Saccharomyces cerevisiae YOR019W – Uncharacterized protein YOR019W

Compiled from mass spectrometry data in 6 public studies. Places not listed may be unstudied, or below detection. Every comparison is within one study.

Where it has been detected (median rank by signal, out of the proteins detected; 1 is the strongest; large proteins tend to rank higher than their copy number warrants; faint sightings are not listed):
cultured cells; no. 2700 of 4000 (2 studies, 2600 to 2900)

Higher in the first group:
Saccharomyces cerevisiae BY4741 cells; 2 h glycerol at 37°C vs glucose, wild type: quantified only in WT glycerol (n=4)

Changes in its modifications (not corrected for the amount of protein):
S478 phosphorylation (Q99248): Saccharomyces cerevisiae wild-type cells grown in synthetic dextrose complete medium; nitrogen starvation vs exponential growth, wild type: 1.5-fold lower (n=6)
S614 phosphorylation (Q99248): Saccharomyces cerevisiae cells grown in SD medium; 8 days of starvation vs exponential growth, both untreated: quantified only in day 8 untreated (n=3)
S614 phosphorylation (Q99248): Saccharomyces cerevisiae BY4741 cells; starvation vs exponential growth: 8.8-fold higher (n=2)